Rasip1 (Ras-interacting protein 1), Mus musculus

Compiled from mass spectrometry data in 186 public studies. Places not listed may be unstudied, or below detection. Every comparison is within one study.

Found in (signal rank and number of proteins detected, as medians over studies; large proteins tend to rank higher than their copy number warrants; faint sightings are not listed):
• liver endothelial cells: #92 of 4100 (1 study)
• glomerular endothelial cells: #180 of 4000 (1 study)
• bEnd.3 cells: #230 of 5300 (2 studies, 210 to 250)
• liver sinusoidal endothelial cells: #320 of 6500 (1 study)
• lung endothelial cells: #130 of 900 (1 study)
• glomeruli: #530 of 9700 (1 study)
• skeletal muscle endothelial cells: #160 of 810 (1 study)
• heart endothelial cells: #160 of 820 (1 study)
• subcutaneous adipose tissue: #560 of 8700 (1 study)
• visceral adipose tissue: #630 of 8700 (1 study)
• cerebral microvessels: #400 of 2300 (1 study)
• kidney glomerulus: #820 of 8800 (1 study)
• kidney tubules: #690 of 5600 (1 study)
• lung: #880 of 5400 (20 studies, middle half 630 to 1300)
• brain endothelial cells: #720 of 3100 (7 studies, 100 to 1300)
• cardiac outflow tract: #1000 of 6200 (1 study)
• lung tumor: #1100 of 5500 (1 study)
• forebrain: #1400 of 7600 (1 study)
• glomerulus: #1100 of 4200 (5 studies, 460 to 1700)
• heart left ventricle: #1400 of 4600 (4 studies, 1100 to 1800)
• gonadal adipose tissue: #1800 of 6400 (1 study)
• adipose tissue: #1900 of 6500 (1 study)
• gonadal white adipocytes: #2100 of 7600 (1 study)
• cardiomyocytes: #1800 of 5800 (2 studies, 1700 to 2000)
• left ventricle: #1900 of 4800 (5 studies, 830 to 2100)
• skeletal muscle: #2000 of 5200 (4 studies, 1700 to 3800)
• right atrium: #2100 of 5500 (2 studies, 1900 to 2200)
• diaphragm: #2200 of 6100 (1 study)
• right ventricle: #2000 of 4900 (3 studies, 1700 to 2000)
• left atrium: #2100 of 5300 (2 studies, 2000 to 2200)
• brown adipose tissue: #2000 of 4600 (9 studies, middle half 1700 to 2300)
• lung neutrophils: #1800 of 3800 (1 study)
• cardiac endothelial cells: #1300 of 2100 (1 study)
• heart: #1900 of 4200 (25 studies, middle half 1300 to 2200)
• frontal cortex: #2000 of 4200 (1 study)
• liver-recruited macrophages: #2200 of 4600 (1 study)
• soleus muscle: #2200 of 4900 (4 studies, 1400 to 2500)
• subcutaneous white adipose tissue: #2700 of 6100 (3 studies, 1700 to 2800)
• circle of Willis: #2200 of 4000 (1 study)
• cortical GFP-negative cells: #2200 of 3900 (2 studies, 1700 to 2700)
• kidney: #2800 of 6000 (15 studies, middle half 2700 to 3500)
• aorta: #2500 of 4600 (2 studies, 2100 to 3000)
• epididymal white adipose tissue: #2900 of 6200 (3 studies, 1500 to 3300)
• gastrocnemius muscle: #2500 of 4300 (2 studies, 1300 to 3600)
• ileum: #3000 of 6100 (1 study)
• fetal liver HSPCs: #2400 of 3800 (1 study)
• intestine: #3500 of 7800 (2 studies, 3000 to 3900)
• stomach: #3500 of 7700 (3 studies, 3200 to 4800)
• liver: #3100 of 5700 (47 studies, middle half 2400 to 3500)
• back skin: #2500 of 3600 (1 study)
• bone marrow: #3800 of 7600 (2 studies, 2800 to 4700)
• pancreas: #4100 of 7900 (1 study)
• somites: #4000 of 7500 (1 study)
• sciatic nerve: #4000 of 7100 (2 studies, 3900 to 4000)
• cerebral cortex: #3800 of 6300 (1 study)
• proximal colon: #3700 of 5900 (1 study)
• spleen: #4300 of 8100 (7 studies, 1700 to 4600)
• mammary xenograft tumor (Homo sapiens with Mus musculus): #4400 of 8300 (1 study)
• embryo head: #4200 of 7400 (1 study)
• thoracic aorta: #4400 of 7900 (1 study)
• distal colon: #3900 of 6000 (1 study)
• head: #3900 of 5800 (1 study)
• ovary: #4300 of 6900 (2 studies, 3400 to 5200)
• anterior presomitic mesoderm: #4600 of 7500 (1 study)
• colon: #5000 of 8800 (3 studies, 1700 to 5700)
• large intestine: #4600 of 7300 (1 study)
• brain: #5300 of 8400 (4 studies, 3800 to 6600)
• posterior presomitic mesoderm: #5000 of 7400 (1 study)
• hippocampus: #5200 of 7700 (3 studies, 200 to 5700)
• striatum: #6000 of 8800 (1 study)

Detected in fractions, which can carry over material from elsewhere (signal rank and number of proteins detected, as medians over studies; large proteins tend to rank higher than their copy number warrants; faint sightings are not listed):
• dermal microvascular endothelial cells, extracellular vesicles: #260 of 3300 (1 study)
• lung, integral membranes: #230 of 2200 (1 study)
• small intestinal epithelial cells, membranes: #420 of 6400 (1 study)
• brain endothelial cells, extracellular vesicles: #470 of 4900 (1 study)
• brain microvessels, microvascular fragments: #730 of 9100 (1 study)
• lung, nuclear extract: #850 of 7400 (1 study)
• heart, membranes: #700 of 4900 (1 study)
• small intestinal epithelial cells, cytosol: #840 of 4900 (1 study)
• heart left ventricle, soluble fraction: #880 of 3800 (1 study)
• liver, membranes: #900 of 3500 (1 study)

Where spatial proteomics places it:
• plasma membrane (UniProt gives cytoplasm and perinuclear region): liver

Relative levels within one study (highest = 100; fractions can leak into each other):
• kidney 100, liver 98, brain 50
• lung 100, subcutaneous white adipose tissue 28, gonadal adipose tissue 24, skeletal muscle 21, down to brain 6
• fractions of neural stem cells: nucleus 100, whole 42, cytosol 18

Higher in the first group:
• Compound 27 Elovl1 inhibitor (5 days) vs vehicle — cytoplasmic fraction of bone marrow cells from INR leukemic mice co-cultured with bone marrow endothelial cells — 1.6× (n=3)
• treated vs untreated — distal colon of mice — 1.5× (n=8)
• Lsd1 knockout vs wild type — mouse CCE embryonic stem cells — 2.1× (n=4)
• high-fat diet vs regular chow diet, 6 months — liver of Ldlr-deficient mice — 2.7× (n=6)
• beta-cell Vps41 knockout vs floxed control — pancreatic islets of female mice — 2× (n=3)

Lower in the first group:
• wild-type LSD1 rescue vs Lsd1 knockout — mouse CCE embryonic stem cells — 1.8× (n=4)
• catalytic-mutant LSD1 (A540E/K662A) rescue vs Lsd1 knockout — mouse CCE embryonic stem cells — 1.6× (n=4)
• 4 weeks high-fat diet then 4 weeks chow vs 8 weeks regular chow — epididymal visceral white adipose tissue of mice — 7.1× (n=5)
• medium from Atg7 knockout adipocytes vs medium from wild type adipocytes, both on high-fat diet — medium conditioned for 24 h by gonadal white adipose tissue adipocytes from high-fat-diet-fed mice — 4.4× (n=4)
• SEKI melanoma xenograft cachexia vs tumour-free controls, males — liver of BALB/c nude mice — 1.5× (n=2)
• bleomycin-induced fibrosis at day 28 vs healthy day 0 — lung tissue of mice — 1.6× (n=4)
• bleomycin vs saline, in Vcan heterozygous mice — lung tissue of mice — 1.6× (n=3)
• 24 h 2D culture of primary hepatocytes vs whole liver — primary hepatocytes isolated from liver of adult male C57BL/6NTac mice and 2D-cultured vs liver of adult male C57BL/6NTac mice — quantified only in Liver (n=8)

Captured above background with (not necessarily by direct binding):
• anti-MYT1L pull-down vs IgG control, in wild-type mice — immunoprecipitates from brain hemispheres of newborn (P0) mice — 1100× (n=3)
• anti-MYT1L pull-down vs IgG control, in heterozygous Myt1l mutant mice — immunoprecipitates from brain hemispheres of newborn (P0) mice — 200× (n=3)
• BMAL1 pull-down vs IgG control, with benzonase — benzonase-treated chromatin immunoprecipitates from formaldehyde-crosslinked liver of C57BL/6N mice — quantified only in BMAL1 (n=4)

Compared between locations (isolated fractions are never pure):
• brain capillary fraction vs whole brain lysate — Mus musculus — 7.6× higher (n=4)
• isolated brain endothelial cells vs full brain tissue — Mus musculus — 150× higher (n=4)
• kidney vs brain — Mus musculus — 1.9× higher (n=2)
• liver vs brain — Mus musculus — 1.9× higher (n=2)
• lung vs liver, ZT7 — Mus musculus nuclear extract — 6.3× higher (n=3)
• lung vs liver, ZT10 — Mus musculus nuclear extract — 11× higher (n=3)
• mesangial cells vs endothelial cells — Mus musculus — 44× lower (n=5)
• nucleus vs whole cell input — mouse neural stem cells — 2.3× higher (n=4)
• nucleus vs cytosol — mouse neural stem cells — 5.3× higher (n=4)
• podocytes vs endothelial cells — Mus musculus — 560× lower (n=5)

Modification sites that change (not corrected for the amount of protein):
• S286 phosphorylation (Q3U0S6): ErbB2 knock-in with ERRα knockout vs wild type — hearts of 15-week-old male FVB mice — quantified only in KI:KO (n=5)
• S286 phosphorylation (Q3U0S6): pilocarpine-induced status epilepticus vs mock treatment, both 4 h after, diazepam given to both — hippocampus of adult male C57BL/6N mice — 1.4× higher (n=4)